Small extracellular vesicles versus whole-cell lysate of human SW620 colorectal cancer cells [1-428 of 856]

SW620 is a human colorectal adenocarcinoma cell line derived from a lymph node metastasis. Small extracellular vesicles (exosomes) were purified from its culture medium by ultracentrifugation and density separation, and compared with whole-cell lysate of the same cells. The differences describe which proteins are enriched in or excluded from the vesicles.

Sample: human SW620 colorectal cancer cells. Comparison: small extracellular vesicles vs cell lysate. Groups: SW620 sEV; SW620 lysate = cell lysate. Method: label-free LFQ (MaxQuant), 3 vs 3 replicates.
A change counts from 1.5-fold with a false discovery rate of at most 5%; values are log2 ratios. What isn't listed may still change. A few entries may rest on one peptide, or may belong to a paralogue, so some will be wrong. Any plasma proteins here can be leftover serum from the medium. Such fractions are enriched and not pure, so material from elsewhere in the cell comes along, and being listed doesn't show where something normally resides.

Of 1062 proteins compared, 553 were higher and 303 lower in “SW620 sEV” than in “SW620 lysate”.

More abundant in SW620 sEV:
SDCBP (Syntenin-1): +10.0; MYO1D (Unconventional myosin-Id): +9.2; ANO1 (Anoctamin-1): +8.6; MYO1C (Unconventional myosin-Ic): +8.2; CYFIP1 (Cytoplasmic FMR1-interacting protein 1): +8.0; CDCP1 (CUB domain-containing protein 1): +7.9; ITGA6 (Integrin alpha-6): +7.7; ITGB4 (Integrin beta-4): +7.5; EPHA2 (Ephrin type-A receptor 2): +7.4; MYO18A (Unconventional myosin-XVIIIa): +7.2; NCKAP1 (Nck-associated protein 1): +7.0; ITGB1 (Integrin beta-1): +6.9; GNAS (Guanine nucleotide-binding protein G(s) subunit alpha isoforms XLas): +6.8; NIBAN2 (Protein Niban 2): +6.8.
SLC4A7 (Anion exchange protein): +6.6; GNA13 (Guanine nucleotide-binding protein subunit alpha-13): +6.6; EHD4 (EH domain-containing protein 4): +6.6; EHD1 (EH domain-containing protein 1): +6.4; LCK (Tyrosine-protein kinase Lck): +6.3; CMIP (C-Maf-inducing protein): +6.2; LLGL2 (Lethal(2) giant larvae protein homolog 2): +5.8; BAIAP2 (BAR/IMD domain-containing adapter protein 2): +5.8; SCRIB (Protein scribble homolog): +5.8; SLC38A2 (Sodium-coupled neutral amino acid symporter 2): +5.8; MYO6 (Unconventional myosin-VI): +5.7; DLG1 (Disks large homolog 1): +5.7; SLC2A3 (Solute carrier family 2, facilitated glucose transporter member 3): +5.7; CD9 (Tetraspanin): +5.6.
YES1 (Tyrosine-protein kinase (EC 2.7.10.2)): +5.5; FYN (Tyrosine-protein kinase Fyn): +5.2; DDAH2 (Putative hydrolase DDAH2): +5.2; HLA-A (HLA class I histocompatibility antigen, A alpha chain): +5.1; PKP3 (Plakophilin-3): +5.1; SLC2A1 (Solute carrier family 2, facilitated glucose transporter member 1): +5.1; EPCAM (Epithelial cell adhesion molecule): +5.1; MYO1B (Unconventional myosin-Ib): +5.1; PLCB3 (1-phosphatidylinositol 4,5-bisphosphate phosphodiesterase beta-3): +5.1; RALB (Ras-related protein Ral-B): +5.0; ARPC5L (Actin-related protein 2/3 complex subunit 5-like protein): +4.9; PACSIN2 (Protein kinase C and casein kinase substrate in neurons protein 2): +4.9; RALA (Ras-related protein Ral-A): +4.8; VAT1 (Synaptic vesicle membrane protein VAT-1 homolog): +4.8.
GNAI3 (Guanine nucleotide-binding protein G(i) subunit alpha-3): +4.8; EPS8L2 (Epidermal growth factor receptor kinase substrate 8-like protein 2): +4.7; WASF2 (Actin-binding protein WASF2): +4.7; CTNND1 (Catenin delta-1): +4.6; CAB39 (Calcium-binding protein 39): +4.6; RP2 (Protein XRP2): +4.5; IQGAP1 (Ras GTPase-activating-like protein IQGAP1): +4.5; B2M (Beta-2-microglobulin): +4.4; ARPC1A (Actin-related protein 2/3 complex subunit 1A): +4.3; NHERF1 (Na(+)/H(+) exchange regulatory cofactor NHE-RF1): +4.3; KRAS (GTPase KRas): +4.3; ACSL4 (Long-chain-fatty-acid--CoA ligase 4): +4.3; GNB1 (Guanine nucleotide-binding protein G(I)/G(S)/G(T) subunit beta-1): +4.3; SLC16A3 (Monocarboxylate transporter 4): +4.2.
TWF1 (Twinfilin-1): +4.2; GNB2 (Guanine nucleotide-binding protein G(I)/G(S)/G(T) subunit beta-2): +4.2; PPFIBP1 (Liprin-beta-1): +4.2; ARF6 (ADP-ribosylation factor 6): +4.1; SLC12A7 (Solute carrier family 12 member 7): +4.0; CNP (2',3'-cyclic-nucleotide 3'-phosphodiesterase): +4.0; CTNNA2 (Catenin alpha-2): +4.0; GNAI2 (Guanine nucleotide-binding protein G(i) subunit alpha-2): +3.9; ANXA6 (Annexin A6): +3.9; DOCK7 (Dedicator of cytokinesis protein 7): +3.9; ATP1B1 (Sodium/potassium-transporting ATPase subunit beta-1): +3.9; CLIC4 (Chloride intracellular channel protein 4): +3.9; CTNNA1 (Catenin alpha-1): +3.8; MARCKSL1 (MARCKS-related protein): +3.8.
MISP (Mitotic interactor and substrate of PLK1): +3.8; ACTR3 (Actin-related protein 3): +3.8; JUP (Junction plakoglobin): +3.8; RRAS2 (Ras-related protein R-Ras2): +3.8; TNKS1BP1 (182 kDa tankyrase-1-binding protein): +3.7; STRA6 (Stimulated by retinoic acid gene 6 protein homolog): +3.7; ACTR2 (Actin-related protein 2): +3.6; GIPC1 (PDZ domain-containing protein GIPC1): +3.6; S100A16 (Protein S100-A16): +3.6; VPS28 (Vacuolar protein sorting-associated protein 28 homolog): +3.6; PDCD10 (Programmed cell death protein 10): +3.6; MARCKS (Myristoylated alanine-rich C-kinase substrate): +3.6; ATP1A1 (Sodium/potassium-transporting ATPase subunit alpha-1): +3.6; TSG101 (Tumor susceptibility gene 101 protein): +3.6.
ATP1B3 (Sodium/potassium-transporting ATPase subunit beta-3): +3.6; SLC5A3 (Sodium/myo-inositol cotransporter): +3.5; PTK7 (Inactive tyrosine-protein kinase 7): +3.5; DBNL (Drebrin-like protein): +3.5; ARPC1B (Actin-related protein 2/3 complex subunit 1B): +3.5; STX3 (Syntaxin-3): +3.5; STK10 (Serine/threonine-protein kinase 10): +3.5; RHOG (Rho-related GTP-binding protein RhoG): +3.5; RAP1B (Ras-related protein Rap-1b): +3.5; CD81 (Tetraspanin): +3.5; MSN (Moesin): +3.4; SLC1A5 (Neutral amino acid transporter B(0)): +3.4; AIDA (Axin interactor, dorsalization-associated protein): +3.4; RSU1 (Ras suppressor protein 1): +3.4.
PKP2 (Plakophilin-2): +3.3; ARPC5 (Actin-related protein 2/3 complex subunit 5): +3.3; S100A10 (Protein S100-A10): +3.2; DNAJC5 (DnaJ homolog subfamily C member 5): +3.2; RAB22A (Ras-related protein Rab-22A): +3.2; SLC3A2 (4F2 cell-surface antigen heavy chain): +3.2; ARPC4-TTLL3 (Actin-related protein 2/3 complex subunit 4): +3.2; DNM2 (Dynamin-2): +3.2; ARPC2 (Actin-related protein 2/3 complex subunit 2): +3.1; MYADM (Myeloid-associated differentiation marker): +3.1; NRAS (GTPase NRas): +3.1; EXOC7 (Exocyst complex component 7): +3.1; RAC1 (Ras-related C3 botulinum toxin substrate 1): +3.0; RDX (Radixin): +3.0.
EPB41 (Protein 4.1): +3.0; ARPC3 (Actin-related protein 2/3 complex subunit 3): +3.0; PLS1 (Plastin-1): +3.0; LIN7C (Protein lin-7 homolog C): +3.0; ACTC1 (Actin, alpha cardiac muscle 1): +3.0; VIL1 (Villin-1): +3.0; ACTN4 (Alpha-actinin-4): +3.0; DOCK6 (Dedicator of cytokinesis protein 6): +3.0; ACTN1 (Alpha-actinin-1): +3.0; CORO1C (Coronin-1C): +3.0; PARVA (Alpha-parvin (Parvin, alpha, isoform CRA_c)): +2.9; PALS2 (Protein PALS2): +2.9; FLOT1 (Flotillin-1): +2.9; EPB41L2 (Band 4.1-like protein 2): +2.9.
SLC12A2 (Solute carrier family 12 member 2): +2.8; SLC29A1 (Equilibrative nucleoside transporter 1): +2.8; IST1 (IST1 homolog): +2.8; CLIC1 (Chloride intracellular channel protein 1): +2.8; MYO1E (Unconventional myosin-Ie): +2.8; EZR (Ezrin): +2.8; STK24 (Serine/threonine-protein kinase 24 (cDNA FLJ61159, highly similar to Serine/threonine-protein kinase 24 (EC 2.7.11.1))): +2.7; BSG (Basigin): +2.7; ACTG1 (Actin, cytoplasmic 2): +2.7; CRABP2 (Cellular retinoic acid-binding protein 2): +2.7; VASP (Vasodilator-stimulated phosphoprotein): +2.7; CSRP1 (Cysteine and glycine-rich protein 1): +2.7; PHYHIPL (Phytanoyl-CoA hydroxylase-interacting protein-like): +2.6; TJP1 (Tight junction protein ZO-1): +2.6.
SLC7A5 (Large neutral amino acids transporter small subunit 1): +2.6; LASP1 (LIM and SH3 domain protein 1): +2.6.

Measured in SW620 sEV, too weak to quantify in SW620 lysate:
EPS8 (Epidermal growth factor receptor kinase substrate 8): 3/3 replicates; ITGA2 (Integrin alpha-2): 3/3 replicates; PLP2 (Proteolipid protein 2): 3/3 replicates; PLXNB2 (Plexin-B2): 3/3 replicates; RRAS (Ras-related protein R-Ras): 3/3 replicates; ADGRE5 (Adhesion G protein-coupled receptor E5): 3/3 replicates; BAIAP2L1 (BAR/IMD domain-containing adapter protein 2-like 1): 3/3 replicates; FOCAD (Focadhesin): 3/3 replicates; ITGAV (Integrin alpha-V): 3/3 replicates; MET (Hepatocyte growth factor receptor): 3/3 replicates; LSR (Lipolysis-stimulated lipoprotein receptor): 3/3 replicates; NDRG1 (Protein NDRG1): 3/3 replicates; ITGA5 (Integrin alpha-5): 3/3 replicates; FMNL2 (Formin-like protein 2): 3/3 replicates; PTPRF (Receptor-type tyrosine-protein phosphatase F): 3/3 replicates; AHCYL1 (S-adenosylhomocysteine hydrolase-like protein 1): 3/3 replicates; FARP1 (FERM, RhoGEF and pleckstrin domain-containing protein 1): 3/3 replicates; RAP2C (Ras-related protein Rap-2c): 3/3 replicates; NHERF2 (Na(+)/H(+) exchange regulatory cofactor NHE-RF2): 3/3 replicates; RIPOR1 (Rho family-interacting cell polarization regulator 1): 3/3 replicates; SARG (Specifically androgen-regulated gene protein): 3/3 replicates; PLXND1 (Plexin-D1): 3/3 replicates; PTPRA (Receptor-type tyrosine-protein phosphatase alpha): 3/3 replicates.
MME (Neprilysin): 3/3 replicates; PTPRJ (Receptor-type tyrosine-protein phosphatase eta): 3/3 replicates; CLDN1 (Claudin-1): 3/3 replicates; POTEE (POTE ankyrin domain family member E): 3/3 replicates; ANO6 (Anoctamin-6): 3/3 replicates; F11R (Junctional adhesion molecule A): 3/3 replicates; GNG12 (Guanine nucleotide-binding protein G(I)/G(S)/G(O) subunit gamma-12): 3/3 replicates; RAB35 (Ras-related protein Rab-35): 3/3 replicates; L1CAM (Neural cell adhesion molecule L1): 3/3 replicates; ITGA7 (Integrin alpha-7): 3/3 replicates; ERBIN (Erbin): 3/3 replicates; PROM1 (Prominin-1): 3/3 replicates; ZDHHC5 (Palmitoyltransferase ZDHHC5): 3/3 replicates; CD276 (CD276 antigen): 3/3 replicates; MARK2 (Non-specific serine/threonine protein kinase (EC 2.7.11.1)): 3/3 replicates; ARRDC1 (Arrestin domain-containing protein 1): 3/3 replicates; ABI2 (Abl interactor 2): 3/3 replicates; CD63 (CD63 antigen): 3/3 replicates; PLEK2 (Pleckstrin-2): 3/3 replicates; PLSCR3 (Phospholipid scramblase 3): 3/3 replicates; LYN (Tyrosine-protein kinase Lyn): 3/3 replicates; MFGE8 (Lactadherin): 3/3 replicates; CLDN3 (Claudin-3): 3/3 replicates.
MTOR (Serine/threonine-protein kinase mTOR): 3/3 replicates; ITGB6 (Integrin beta): 3/3 replicates; RAB5B (Ras-related protein Rab-5B): 3/3 replicates; CEMIP2 (Cell surface hyaluronidase CEMIP2): 3/3 replicates; LIMA1 (LIM domain and actin-binding protein 1): 3/3 replicates; CYFIP2 (Cytoplasmic FMR1-interacting protein 2): 3/3 replicates; LAMTOR3 (Ragulator complex protein LAMTOR3): 3/3 replicates; MTSS2 (Protein MTSS 2): 3/3 replicates; RAP1A (Ras-related protein Rap-1A): 3/3 replicates; CA9 (Carbonic anhydrase 9): 3/3 replicates; FERMT1 (Fermitin family homolog 1): 3/3 replicates; ST14 (Suppressor of tumorigenicity 14 protein): 3/3 replicates; CEACAM1 (Cell adhesion molecule CEACAM1): 3/3 replicates; BRK1 (Protein BRICK1): 3/3 replicates; PLCD3 (1-phosphatidylinositol 4,5-bisphosphate phosphodiesterase delta-3): 3/3 replicates; RHOF (Rho-related GTP-binding protein RhoF): 3/3 replicates; CIB1 (Calcium and integrin-binding protein 1): 3/3 replicates; DCBLD2 (Discoidin, CUB and LCCL domain-containing protein 2): 3/3 replicates; ATP2B4 (Plasma membrane calcium-transporting ATPase 4): 3/3 replicates; LRRC8A (Volume-regulated anion channel subunit LRRC8A): 3/3 replicates; LRRC57 (Leucine-rich repeat-containing protein 57): 3/3 replicates; SPN (Leukosialin): 3/3 replicates; HLA-B (HLA class I histocompatibility antigen, B alpha chain): 3/3 replicates.
PTPRK (Receptor-type tyrosine-protein phosphatase kappa): 3/3 replicates; ARHGAP12 (ARHGAP12 protein (Rho GTPase-activating protein 12)): 3/3 replicates; TAX1BP3 (Tax1-binding protein 3): 3/3 replicates; SLC38A5 (Sodium-coupled neutral amino acid transporter 5): 3/3 replicates; CDC42BPB (Serine/threonine-protein kinase MRCK beta): 3/3 replicates; NHSL3 (NHS-like protein 3): 3/3 replicates; CLIC5 (Chloride intracellular channel protein 5): 3/3 replicates; MPZL1 (Myelin protein zero-like protein 1): 3/3 replicates; SCARB1 (SCARB1 protein (Scavenger receptor class B member 1)): 3/3 replicates; STXBP2 (Syntaxin-binding protein 2): 3/3 replicates; GNG4 (Guanine nucleotide-binding protein G(I)/G(S)/G(O) subunit gamma-4): 3/3 replicates; SLK (STE20-like serine/threonine-protein kinase): 3/3 replicates; MINK1 (Misshapen-like kinase 1): 3/3 replicates; ARHGAP17 (Rho GTPase-activating protein 17): 3/3 replicates; ADGRG1 (Adhesion G-protein coupled receptor G1): 3/3 replicates; CD44 (CD44 antigen): 3/3 replicates; ROBO1 (Roundabout homolog 1): 3/3 replicates; FAM234A (Protein FAM234A): 3/3 replicates; SRGAP2 (SLIT-ROBO Rho GTPase-activating protein 2 (SRGAP2 protein)): 3/3 replicates; TNFRSF10B (Tumor necrosis factor receptor superfamily member 10B): 3/3 replicates; SYT1 (Synaptotagmin-1): 3/3 replicates; SLC30A1 (Proton-coupled zinc antiporter SLC30A1): 3/3 replicates; PDZD11 (PDZ domain-containing protein 11): 3/3 replicates.
PLXNA1 (Plexin-A1): 3/3 replicates; PLAUR (Urokinase plasminogen activator surface receptor): 3/3 replicates; EXOC4 (Exocyst complex component 4): 3/3 replicates; MPP7 (MAGUK p55 subfamily member 7): 3/3 replicates; TRIM23 (E3 ubiquitin-protein ligase TRIM23): 3/3 replicates; SDCBP2 (Syntenin-2): 3/3 replicates; SLC1A4 (Neutral amino acid transporter A): 3/3 replicates; CD47 (Leukocyte surface antigen CD47): 3/3 replicates; OCLN (Occludin): 3/3 replicates; MUC13 (Mucin-13): 3/3 replicates; CCNY (Cyclin-Y): 3/3 replicates; EPB41L5 (Band 4.1-like protein 5): 3/3 replicates; MPZL2 (Myelin protein zero-like protein 2): 3/3 replicates; CLRN3 (Clarin-3): 3/3 replicates; RICTOR (Rapamycin-insensitive companion of mTOR): 3/3 replicates; ACTN4 (Alpha-actinin-4): 3/3 replicates; DOCK9 (Dedicator of cytokinesis protein 9): 3/3 replicates; CHMP1B (Charged multivesicular body protein 1b): 3/3 replicates; CD82 (CD82 antigen): 3/3 replicates; STXBP1 (Syntaxin-binding protein 1): 3/3 replicates; TTYH3 (Protein tweety homolog 3): 3/3 replicates; DNASE1L1 (Deoxyribonuclease-1-like 1): 3/3 replicates; VPS37B (Vacuolar protein sorting-associated protein 37B): 3/3 replicates.
MST1R (Macrophage-stimulating protein receptor): 3/3 replicates; RHOC (Rho-related GTP-binding protein RhoC): 3/3 replicates; SLC5A6 (Sodium-dependent multivitamin transporter): 3/3 replicates; PLXNB1 (Plexin-B1): 3/3 replicates; CXADR (Coxsackievirus and adenovirus receptor): 3/3 replicates; FOLR1 (Folate receptor alpha): 3/3 replicates; CLDND1 (Claudin domain-containing protein 1): 3/3 replicates; TBC1D10B (TBC1 domain family member 10B): 3/3 replicates; GPRC5A (Retinoic acid-induced protein 3): 3/3 replicates; PLCD1 (1-phosphatidylinositol 4,5-bisphosphate phosphodiesterase delta-1): 3/3 replicates; SNTB1 (Beta-1-syntrophin): 3/3 replicates; INPP5D (Phosphatidylinositol 3,4,5-trisphosphate 5-phosphatase 1): 3/3 replicates; SLC38A1 (Sodium-coupled neutral amino acid transporter 1): 3/3 replicates; CLIC3 (Chloride intracellular channel protein 3): 3/3 replicates; SH3BP4 (SH3 domain-binding protein 4): 3/3 replicates; SEPT6 (Septin 6, isoform CRA_b (Septin-6)): 3/3 replicates; MVB12A (Multivesicular body subunit 12A): 3/3 replicates; PTTG1IP (Pituitary tumor-transforming gene 1 protein-interacting protein): 3/3 replicates; MCAM (Cell surface glycoprotein MUC18): 3/3 replicates; TMEM30A (Cell cycle control protein 50A): 3/3 replicates; LDLR (Low-density lipoprotein receptor): 3/3 replicates; FMNL1 (Formin-like protein 1): 3/3 replicates; TAOK1 (Serine/threonine-protein kinase TAO1): 3/3 replicates.
EXOC1 (Exocyst complex component 1): 3/3 replicates; PHLDA1 (Pleckstrin homology-like domain family A member 1): 3/3 replicates; OSTF1 (Osteoclast-stimulating factor 1): 3/3 replicates; CHMP5 (Charged multivesicular body protein 5): 3/3 replicates; NPTN (Neuroplastin): 3/3 replicates.

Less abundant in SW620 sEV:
NCL (Nucleolin): -11.9; HNRNPM (Heterogeneous nuclear ribonucleoprotein M): -10.1; VIM (Vimentin): -9.6; DDX5 (Probable ATP-dependent RNA helicase DDX5): -9.4; HMGB1 (High mobility group protein B1): -9.4; NONO (Non-POU domain-containing octamer-binding protein): -8.6; XRCC6 (X-ray repair cross-complementing protein 6): -8.5; DDX39B (Spliceosome RNA helicase DDX39B): -8.1.
DHX9 (ATP-dependent RNA helicase A): -8.1; RPL7A (Large ribosomal subunit protein eL8): -7.9; PHB1 (Prohibitin 1): -7.8; XRCC5 (X-ray repair cross-complementing protein 5): -7.6; PDIA4 (Protein disulfide-isomerase A4): -7.2; SF3B3 (Splicing factor 3B subunit 3): -7.0; ILF2 (Interleukin enhancer-binding factor 2 (cDNA FLJ51660, highly similar to Interleukin enhancer-binding factor 2)): -7.0; SHMT2 (Serine hydroxymethyltransferase, mitochondrial): -6.8.
PTBP1 (Polypyrimidine tract-binding protein 1): -6.8; EIF4G1 (Eukaryotic translation initiation factor 4 gamma 1): -6.6; SNRPN (Small nuclear ribonucleoprotein-associated protein N): -6.5; RPL18A (Large ribosomal subunit protein eL20): -6.5; LRPPRC (Leucine-rich PPR motif-containing protein, mitochondrial): -6.4; HNRNPF (Heterogeneous nuclear ribonucleoprotein F): -6.3; EIF3A (Eukaryotic translation initiation factor 3 subunit A): -6.3; HNRNPA3 (Heterogeneous nuclear ribonucleoprotein A3): -6.3.
HNRNPA2B1 (Heterogeneous nuclear ribonucleoproteins A2/B1): -6.2; PDIA3 (Protein disulfide-isomerase A3): -6.2; ETFB (Electron transfer flavoprotein subunit beta): -6.0; KARS1 (Lysine--tRNA ligase): -6.0; RPS5 (40S ribosomal protein S5): -5.9; RPL8 (Large ribosomal subunit protein uL2): -5.9; HNRNPAB (Heterogeneous nuclear ribonucleoprotein A/B): -5.8; RPS23 (Small ribosomal subunit protein uS12): -5.8.
H3-7 (Histone H3-7): -5.7; PRPF8 (Pre-mRNA-processing-splicing factor 8): -5.7; RPL30 (60S ribosomal protein L30): -5.7; RPL35 (Large ribosomal subunit protein uL29): -5.6; RPL5 (Large ribosomal subunit protein uL18): -5.6; RPS15A (Small ribosomal subunit protein uS8): -5.6; RPL15 (Large ribosomal subunit protein eL15): -5.6; MARS1 (Methionine--tRNA ligase, cytoplasmic): -5.5.
RPL13A (Large ribosomal subunit protein uL13): -5.4; SRSF1 (Serine/arginine-rich-splicing factor 1 (Splicing factor, arginine/serine-rich 1 (Splicing factor 2, alternate splicing factor), isoform CRA_g)): -5.4; RPL9 (Large ribosomal subunit protein uL6): -5.4; KRT18 (Keratin, type I cytoskeletal 18): -5.4; RBBP4 (Histone-binding protein RBBP4): -5.3; SYNCRIP (Heterogeneous nuclear ribonucleoprotein Q): -5.3; RPL4 (Large ribosomal subunit protein uL4): -5.3; HSPA5 (Endoplasmic reticulum chaperone BiP): -5.2.
RPL10 (60S ribosomal protein L10): -5.2; GANAB (Neutral alpha-glucosidase AB): -5.2; HNRNPK (Heterogeneous nuclear ribonucleoprotein K): -5.1; HYOU1 (Hypoxia up-regulated protein 1): -5.1; RPL3 (Large ribosomal subunit protein uL3): -5.1; P4HB (Protein disulfide-isomerase): -5.1; RPS12 (Small ribosomal subunit protein eS12): -5.1; RPL13 (Large ribosomal subunit protein eL13): -5.1.
PA2G4 (Proliferation-associated protein 2G4): -5.0; NACA (Nascent polypeptide-associated complex subunit alpha): -4.9; H3C1 (Histone H3.1): -4.8; H2AZ2 (Histone H2A.V): -4.8; H2BC21 (Histone H2B type 2-E): -4.7; RPL7 (Large ribosomal subunit protein uL30): -4.7; YBX1 (Y-box-binding protein 1): -4.7; RPL27A (Large ribosomal subunit protein uL15): -4.7.
H2BC12L (Histone H2B type F-S): -4.6; GOT2 (Aspartate aminotransferase, mitochondrial): -4.6; HNRNPA1 (Heterogeneous nuclear ribonucleoprotein A1): -4.5; LARS1 (Leucine--tRNA ligase, cytoplasmic): -4.5; SF3B1 (Splicing factor 3B subunit 1): -4.4; RPL6 (Large ribosomal subunit protein eL6): -4.3; HNRNPD (Heterogeneous nuclear ribonucleoprotein D0): -4.3; EPRS1 (Bifunctional glutamate/proline--tRNA ligase): -4.2.
H4C1 (Histone H4): -4.2; RPS4X (Small ribosomal subunit protein eS4, X isoform): -4.2; DDOST (Dolichyl-diphosphooligosaccharide--protein glycosyltransferase 48 kDa subunit): -4.2; KRT19 (Keratin, type I cytoskeletal 19): -4.1; PSMD11 (26S proteasome non-ATPase regulatory subunit 11): -4.1; PPIB (Peptidyl-prolyl cis-trans isomerase B): -4.1; RPS25 (Small ribosomal subunit protein eS25): -4.1; EIF3B (Eukaryotic translation initiation factor 3 subunit B): -4.1.
RPS7 (Small ribosomal subunit protein eS7): -4.0; PRKDC (DNA-dependent protein kinase catalytic subunit): -4.0; RPS3A (Small ribosomal subunit protein eS1): -4.0; RPL35A (Large ribosomal subunit protein eL33): -4.0; RPS8 (Small ribosomal subunit protein eS8): -4.0; EEF1B2 (Elongation factor 1-beta): -4.0; RPS6 (Small ribosomal subunit protein eS6): -4.0; RPSA (40S ribosomal protein SA): -3.9.
RPL18 (60S ribosomal protein L18): -3.9; RPS19 (Small ribosomal subunit protein eS19): -3.9; RPS2 (Small ribosomal subunit protein uS5): -3.9; CS (Citrate synthase): -3.9; RPL27 (Large ribosomal subunit protein eL27): -3.9; PFAS (Phosphoribosylformylglycinamidine synthase): -3.8; EIF3F (Eukaryotic translation initiation factor 3 subunit F): -3.8; H2AC20 (Histone H2A type 2-C): -3.8.
EEF1D (Elongation factor 1-delta): -3.8; EIF2S1 (Eukaryotic translation initiation factor 2 subunit 1): -3.8; RPS11 (Small ribosomal subunit protein uS17): -3.7; RPS26 (Small ribosomal subunit protein eS26): -3.7; RPL12 (Large ribosomal subunit protein uL11): -3.7; TALDO1 (Transaldolase): -3.7; CYCS (Cytochrome c): -3.6; EIF3L (Eukaryotic translation initiation factor 3 subunit L): -3.6.
COPG1 (Coatomer subunit gamma-1): -3.6; PCNA (Proliferating cell nuclear antigen): -3.6; RPS9 (Small ribosomal subunit protein uS4): -3.6; RPS16 (Small ribosomal subunit protein uS9): -3.6; PSMA4 (Proteasome subunit alpha type (EC 3.4.25.1)): -3.6; RPS18 (Small ribosomal subunit protein uS13): -3.5; HSP90B1 (Endoplasmin): -3.5; PSMA1 (Proteasome subunit alpha type-1): -3.5.
RPL14 (60S ribosomal protein L14): -3.4; EIF1AX (Eukaryotic translation initiation factor 1A, X-chromosomal): -3.4; GCN1 (Stalled ribosome sensor GCN1): -3.3; COPB2 (Coatomer subunit beta'): -3.3; MDH2 (Malate dehydrogenase, mitochondrial): -3.3; COPB1 (Coatomer subunit beta): -3.3; RPS20 (Small ribosomal subunit protein uS10): -3.3; PSMC5 (26S proteasome regulatory subunit 8): -3.2.
RPS3 (Small ribosomal subunit protein uS3): -3.2; PSMC3 (26S proteasome regulatory subunit 6A): -3.2; AK2 (Adenylate kinase 2, mitochondrial (AK 2) (EC 2.7.4.3) (ATP-AMP transphosphorylase 2) (ATP:AMP phosphotransferase) (Adenylate monophosphate kinase)): -3.2; KPNA2 (Importin subunit alpha-1): -3.2; RPLP0 (Large ribosomal subunit protein uL10): -3.2; TPP2 (Tripeptidyl-peptidase 2): -3.2; RPS10-NUDT3 (RPS10-NUDT3 readthrough): -3.1; RPS13 (Small ribosomal subunit protein uS15): -3.1.
DDX1 (ATP-dependent RNA helicase DDX1): -3.1; RACK1 (Small ribosomal subunit protein RACK1): -3.1; DDB1 (DNA damage-binding protein 1): -3.0; UBE2I (SUMO-conjugating enzyme UBC9): -2.9; VARS1 (Valine--tRNA ligase): -2.9; PSMB3 (Proteasome subunit beta type-3): -2.8; DDX6 (Probable ATP-dependent RNA helicase DDX6): -2.8; RPL10A (Large ribosomal subunit protein uL1): -2.8.
EIF6 (Eukaryotic translation initiation factor 6): -2.8; ESYT1 (Extended synaptotagmin-1): -2.7; PABPC1 (Polyadenylate-binding protein 1): -2.7; UPF1 (Regulator of nonsense transcripts 1): -2.7; PCBP2 (Poly(rC)-binding protein 2): -2.7; CKAP5 (Cytoskeleton-associated protein 5): -2.7; TTLL12 (Tubulin--tyrosine ligase-like protein 12): -2.7.

Syntenin-1 (SDCBP), a core regulator of exosome biogenesis, shows the largest measured fold enrichment. It is accompanied by CD9, flotillin-1 and ALIX (PDCD6IP), and by membrane receptors such as integrins, EPHA2 and MET. Nuclear proteins and ribosomal proteins (RPL7A, RPS5, RPL18A) are strongly depleted in the vesicles.